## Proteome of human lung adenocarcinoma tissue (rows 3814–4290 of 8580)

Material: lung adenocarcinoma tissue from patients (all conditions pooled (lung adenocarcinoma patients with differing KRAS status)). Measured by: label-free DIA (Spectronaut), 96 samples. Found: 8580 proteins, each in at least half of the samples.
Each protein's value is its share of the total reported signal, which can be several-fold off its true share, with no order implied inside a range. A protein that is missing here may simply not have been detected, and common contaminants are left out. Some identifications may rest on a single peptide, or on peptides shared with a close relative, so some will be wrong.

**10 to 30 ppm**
- AACS
- AASS
- ABCF2
- ABHD11
- ACADL
- ACOX1
- ACSM3
- ACTG2
- ACY1
- ADAM17
- ADAM9
- ADAR
- ADD2
- AHCYL2
- AKAP1
- AKAP12
- ALDH1L2
- ALG3
- ALG9
- AMACR
- ANG
- AP1S1
- APOBEC3C
- APOOL
- ARFGAP1
- ARHGAP25
- ARHGAP27
- ARHGAP9
- ARHGEF12
- ARHGEF16
- ARL2BP
- ARMC8
- ARPP19
- ARRDC1
- ASF1A
- ASH2L
- ASPN
- ASRGL1
- ATF1
- ATG16L1
- ATM
- ATOX1
- ATP6V0C
- ATP9A
- AVL9
- B3GAT3
- B4GALT6
- BAG2
- BCCIP
- BCL10
- BET1
- BIN3
- BLOC1S4
- BPGM
- BRI3
- BSCL2
- BYSL
- C16orf89
- C17orf75
- C19orf12
- C1GALT1
- C7
- C8G
- CADPS2
- CCDC93
- CCL19
- CCNK
- CCT6B
- CD248
- CD276
- CD38
- CD48
- CDA
- CDC34
- CDH11
- CDK2
- CEP170
- CFDP1
- CGN
- CHKB
- CHMP5
- CHTOP
- CIAO1
- CLEC11A
- CLIP1
- CLUH
- CNOT7
- COG3
- COG6
- COL2A1
- COMMD7
- COMTD1
- COQ6
- COX6A1
- CREBBP
- CSPP1
- CSRP2
- CSTF1
- CTBS
- CTHRC1
- CUL4A
- CYB5R2
- DAPK3
- DCAKD
- DCK
- DCLK1
- DCUN1D1
- DCUN1D5
- DDX27
- DDX39A
- DEF6
- DENND2B
- DFFA
- DHCR7
- DHX16
- DIDO1
- DIS3L2
- DNAAF5
- DNAJB6
- DNM1
- DPEP1
- DPY19L1
- DPYS
- DYNLRB1
- EARS2
- EBAG9
- ECHDC2
- EFR3A
- EIF2D
- ELF1
- ELOVL5
- EMC10
- ENGASE
- EPB41L1
- EPCAM
- EPM2AIP1
- EPS8
- EPS8L1
- ERBB2
- ERGIC2
- ESRP2
- ETV6
- EVPL
- F8A1
- FAM114A2
- FAM162B
- FAM241B
- FAM91A1
- FAM98A
- FBXO7
- FKBP7
- FMNL2
- FNDC3A
- FRG1
- FUNDC2
- GALK2
- GALNT12
- GATAD2B
- GDF10
- GGA1
- GGT1
- GIMAP5
- GIT2
- GLTP
- GLUL
- GOLGA7
- GOLT1B
- GOPC
- GORASP1
- GPC6
- GPCPD1
- GPHN
- GTF2F1
- GTPBP4
- GZMK
- H1-3
- HAT1
- HIBCH
- HIP1R
- HLA-DOA
- HMCES
- HMCN1
- HNRNPLL
- HRAS
- HSD17B7
- HSP90AB4P
- HSPA12A
- HSPBP1
- IFIT2
- IFT25
- IGF2BP2
- IGF2BP3
- IGFBP3
- IGFBP7
- IGHV1-3
- IGHV1-46
- IGLV2-11
- IGLV3-21
- IGLV3-25
- IKBKB
- IMP4
- INPP5D
- IRAK4
- ISG20
- ITM2B
- ITPR1
- KCTD14
- KIAA2013
- KLC2
- KLHDC8B
- LAMC2
- LANCL2
- LARP1
- LARP4B
- LDB1
- LFNG
- LIMS2
- LITAF
- LLGL1
- LRCH1
- LTBP4
- LTC4S
- LYRM7
- MAP1A
- MAP2K6
- MAP3K2
- MAPK9
- MAPRE2
- MBD2
- MCM4
- MCM6
- MCM7
- MCRIP1
- MEAK7
- MED15
- MEPCE
- METAP1
- METTL1
- MFGE8
- MIEF1
- MIOS
- MMAA
- MMP19
- MMRN2
- MOB1A
- MOCS3
- MROH1
- MRPL1
- MRPL10
- MRPL14
- MRPL20
- MRPL27
- MRPL34
- MRPL46
- MRPL48
- MRPS6
- MSH2
- MSRA
- MT-ND4
- MTHFD2
- MTIF2
- MTMR9
- MTX3
- MUC5AC
- MYOM1
- NACC1
- NADK
- NAT1
- NBN
- NCDN
- NDUFAF7
- NDUFB6
- NELFA
- NELFE
- NFYB
- NISCH
- NME7
- NMI
- NMRAL1
- NOP2
- NR3C1
- NRDC
- NT5DC1
- NT5DC2
- NUDT9
- NUP133
- NUP153
- NUP210
- NUP50
- NXT2
- OPA3
- OSBPL1A
- OSTM1
- OTUD6B
- OTULINL
- P3H2
- P3H3
- PACS1
- PAF1
- PAFAH2
- PAG1
- PALS2
- PANK4
- PARD6B
- PARP12
- PARP14
- PDF
- PECR
- PES1
- PFDN1
- PFDN5
- PFKFB2
- PHC2
- PHF1
- PHF5A
- PHKG2
- PHPT1
- PIN4
- PIR
- PITPNM1
- PLCG2
- PLEKHA1
- PLOD2
- PLRG1
- PLSCR3
- PLTP
- PNO1
- POGLUT1
- POLD1
- POLR2A
- POLR2G
- PPP1R18
- PPP1R9B
- PPP2R2D
- PPP2R5B
- PPP2R5E
- PPP3CC
- PPP4R3A
- PPWD1
- PRKCI
- PRNP
- PRPF3
- PRPF4B
- PRSS8
- PSMD7
- PTDSS1
- PTK2B
- PTPRJ
- PTPRK
- PUM2
- PUS7
- PYCR3
- QRICH1
- RAB20
- RAB3B
- RAB3D
- RABAC1
- RABEP2
- RABGGTB
- RALB
- RARRES2
- RASA1
- RBBP7
- RBFOX2
- RBM25
- RDH14
- REEP6
- REL
- RFC2
- RGL2
- RNASE4
- RNF31
- ROMO1
- RPIA
- RPP30
- RPS6KA5
- RPTOR
- RRAGA
- RRM2
- RUNX1
- SAP30BP
- SCAMP1
- SDC4
- SDF4
- SDR39U1
- SELENON
- SELENOP
- SEPTIN6
- SF3A2
- SGPL1
- SH3PXD2B
- SIN3A
- SIPA1
- SLC25A20
- SLC25A36
- SLC25A40
- SLC27A4
- SLC35B2
- SLC35F6
- SLC44A2
- SLC7A5
- SLC8A1
- SMARCC1
- SMARCD2
- SMN1
- SMNDC1
- SNX7
- SPARCL1
- SPTLC2
- SREK1
- SRPK2
- SRSF4
- SSU72
- STK3
- STK38
- STRN4
- STS
- STX10
- SUDS3
- SUN1
- SYNGR1
- TANC2
- TAOK1
- TBC1D10C
- TBC1D22A
- TBC1D24
- TGFBRAP1
- THOC1
- TIGAR
- TLR3
- TMEM135
- TMEM230
- TMEM41A
- TMEM50B
- TMEM9B
- TMX3
- TOR1B
- TPRG1L
- TPRKB
- TRIM21
- TRIM22
- TRIM3
- TRIM65
- TRIOBP
- TRIP12
- TRPV2
- TSPAN9
- TUBGCP3
- TVP23B
- UBE2H
- UBE2J1
- UBE2R2
- UBL3
- UBQLN1
- UCHL3
- UEVLD
- VAMP5
- VAV2
- VCPIP1
- VPS26B
- VPS51
- VPS52
- VPS8
- VTI1A
- WDHD1
- WDR4
- WDR43
- WDR70
- XPNPEP3
- YBX3
- YIPF5
- YLPM1
- YTHDF2
- ZBTB8OS
- ZC3HC1
- ZNF428
- ZNRF2